LOC123087100 – phosphoglucomutase (alpha-D-glucose-1 6-bisphosphate-dependent), Triticum aestivum [A0A3B6HW60]

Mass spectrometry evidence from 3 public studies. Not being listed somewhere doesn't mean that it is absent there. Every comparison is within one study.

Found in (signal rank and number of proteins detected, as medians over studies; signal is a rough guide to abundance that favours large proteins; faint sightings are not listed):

root — #77 of 6100 (1 study)
wheat flour — #200 of 1900 (1 study)
sourdough (microbial community with Triticum aestivum) — #300 of 2500 (1 study)
yeast bread (Triticum aestivum with Saccharomyces cerevisiae) — #250 of 1400 (1 study)
leaf — #550 of 4100 (1 study)
sourdough bread (microbial community with Triticum aestivum) — #400 of 1800 (1 study)